Brain biogenic amines in 3-day-old versus newly emerged honeybee (Apis mellifera) workers

Pooled brains from 3-day-old workers were compared with those of workers on the day they emerged. At that age the gut microbiota is still becoming established. Targeted LC-MS/MS quantified the neuromodulators octopamine, tyramine, dopamine and serotonin, plus kynurenine, among six biogenic amines and related metabolites. Octopamine is made from tyrosine via tyramine, and dopamine is made from tyrosine via L-DOPA.

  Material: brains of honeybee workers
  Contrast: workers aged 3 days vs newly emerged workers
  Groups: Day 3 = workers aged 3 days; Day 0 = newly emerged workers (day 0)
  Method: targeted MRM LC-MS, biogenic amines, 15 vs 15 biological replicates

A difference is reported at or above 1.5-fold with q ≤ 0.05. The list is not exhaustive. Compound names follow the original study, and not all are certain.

Of 6 compounds compared, none was higher and 4 lower in “Day 3” than in “Day 0”.

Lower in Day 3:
  Tyramine | 3.9x, 15/15 agree
  Dopamine | 2x, 14/15 agree
  Octopamine | 1.9x, 15/15 agree
  Serotonin | 1.8x, 14/15 agree

All four monoamine neuromodulators are lower at day 3, and tyramine shows the largest drop. This points to a shift in tyrosine-derived amine metabolism during early adult life.